Title: Smim8 – Small integral membrane protein 8 in Mus musculus

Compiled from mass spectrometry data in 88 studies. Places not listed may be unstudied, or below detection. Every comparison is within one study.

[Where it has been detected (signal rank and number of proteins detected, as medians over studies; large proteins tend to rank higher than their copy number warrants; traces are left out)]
- forearm bone [rank 1400 of 6400 (1 study)]
- pelvis [rank 1600 of 6100 (1 study)]
- MII oocytes [rank 1600 of 5200 (2 studies, 1500 to 1700)]
- late 1-cell embryo [rank 2000 of 5200 (2 studies, 1900 to 2100)]
- late 2-cell embryo [rank 2100 of 5200 (2 studies, 1700 to 2500)]
- astrocytes [rank 2400 of 6800 (2 studies, 1500 to 3300)]
- kidney tubules [rank 2300 of 6100 (2 studies, 2100 to 2600)]
- heart [rank 2100 of 4700 (13 studies, middle half 1600 to 2800)]
- retina [rank 2700 of 6900 (2 studies, 2400 to 3000)]
- cerebral cortex [rank 2700 of 7100 (2 studies, 2400 to 3100)]
- MIN6 cells [rank 3000 of 8300 (1 study)]
- hippocampal neurons [rank 3000 of 8000 (1 study)]
- spinal cord stem cell cultures [rank 3100 of 7700 (1 study)]
- left ventricle [rank 2500 of 4900 (3 studies, 1800 to 2600)]
- soleus muscle [rank 2500 of 4600 (2 studies, 1800 to 3300)]
- right ventricle [rank 2600 of 5000 (2 studies, 2400 to 2800)]
- kidney [rank 3200 of 7400 (7 studies, 2400 to 6100)]
- hippocampus [rank 3100 of 6700 (6 studies, 2300 to 4700)]
- cardiomyocytes [rank 2900 of 5800 (2 studies, 2400 to 3400)]
- cortex [rank 3100 of 6700 (1 study)]
- brown adipose tissue [rank 3100 of 6000 (4 studies, 2900 to 3700)]
- left atrium [rank 3000 of 5500 (1 study)]
- heart left ventricle [rank 2700 of 4200 (1 study)]
- round spermatids [rank 3300 of 6100 (2 studies, 3000 to 3700)]
- cardiac outflow tract [rank 3400 of 6200 (1 study)]
- CD4+ T cells [rank 3800 of 7500 (2 studies, 3700 to 3800)]
- CD8 T cells [rank 3700 of 7000 (4 studies, 3300 to 4400)]
- microglia [rank 3700 of 6700 (4 studies, 2900 to 5300)]
- cerebellum [rank 3700 of 6500 (2 studies, 2800 to 4500)]
- right atrium [rank 3400 of 5500 (2 studies, 3300 to 3500)]
- intestine [rank 4200 of 7800 (2 studies, 3600 to 4700)]
- embryonic fibroblasts [rank 4500 of 8800 (1 study)]
- BV-2 cells [rank 4300 of 8100 (1 study)]
- brain [rank 4300 of 7700 (8 studies, middle half 3400 to 4900)]
- bone marrow inflammatory monocytes [rank 4000 of 6700 (1 study)]
- skeletal muscle [rank 4300 of 7500 (2 studies, 4100 to 4500)]
- cortical neurons [rank 3900 of 6000 (1 study)]
- hypothalamus [rank 4200 of 7100 (2 studies, 3500 to 5000)]
- stomach [rank 4400 of 7700 (1 study)]
- liver [rank 4600 of 7400 (9 studies, middle half 4500 to 5000)]
- lung [rank 4300 of 6300 (1 study)]
- spleen [rank 5100 of 8800 (2 studies, 5000 to 5200)]
- hematopoietic progenitor cells [rank 4500 of 6600 (1 study)]
- testis [rank 5300 of 8600 (3 studies, 2600 to 5700)]
- intestinal epithelial cells [rank 4900 of 7300 (1 study)]
- thymus [rank 5400 of 8000 (1 study)]
- kidney glomerulus [rank 5700 of 8800 (1 study)]
- visceral adipose tissue [rank 5800 of 8700 (1 study)]
- subcutaneous adipose tissue [rank 6000 of 8700 (1 study)]
- primary neurons [rank 6300 of 9200 (1 study)]

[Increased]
- LPS and IL-4 (24 h) vs naive, in CD19+ B cells sorted from lymph nodes of adult C57BL/6 mice: 4.4-fold (n=3)
- anti-CD40 (40 h) vs naive, in B cells purified from lymph nodes of adult C57BL/6 mice: 5.6-fold (n=3)
- anti-CD40 + IL-4 (40 h) vs naive, in B cells purified from lymph nodes of adult C57BL/6 mice: 7.2-fold (n=3)
- anti-IgM (40 h) vs naive, in B cells purified from lymph nodes of adult C57BL/6 mice: 4.9-fold (n=3)
- anti-IgM + anti-CD40 (40 h) vs naive, in B cells purified from lymph nodes of adult C57BL/6 mice: 5.2-fold (n=3); this study has 2 more such comparisons
- 4 weeks vs 1 week of age, in kidney of C57BL/6J mice: 1.6-fold (n=10)
- IMT vs vehicle, both on a chow diet, in liver tissue of adult male C57BL/6N mice on a chow diet: 3.2-fold (n=3)
- IMT vs vehicle, both on a chow diet, in ultrapure mitochondria isolated from liver of adult male C57BL/6N mice on a chow diet: 1.7-fold (n=3)
- IMT vs vehicle, both on a high-fat diet, in ultrapure mitochondria isolated from liver of adult male C57BL/6N mice on a high-fat diet: 2.1-fold (n=3)
- liver-specific Lonp1 knockout vs wild type, in liver of mice: 2.1-fold (n=3)
- postnatal day 15 vs day 10, in oocytes isolated from mouse ovaries: 3.3-fold (n=6)
- zygotene vs leptotene spermatocytes, in sorted male germ cells from mouse testis: 3-fold (n=3)
- early pachytene vs zygotene spermatocytes, in sorted male germ cells from mouse testis: 2.5-fold (n=3)
- cold (5 °C) vs thermoneutral (30 °C), 3 weeks, in subcutaneous white adipose tissue of male C57BL/6J mice: 1.9-fold (n=5)

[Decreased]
- Psmb7 knockout vs ROSA control knockout, both stimulated with LPS, in RAW264.7-Dox-Cas9 mouse macrophage cells with Cas9 induced by doxycycline: 1.6-fold (n=3)
- Pkp2 conditional knockout vs control, in right ventricle of mice: 1.7-fold (n=5)
- round spermatids vs late diplotene spermatocytes, in sorted male germ cells from mouse testis: 1.6-fold (n=3)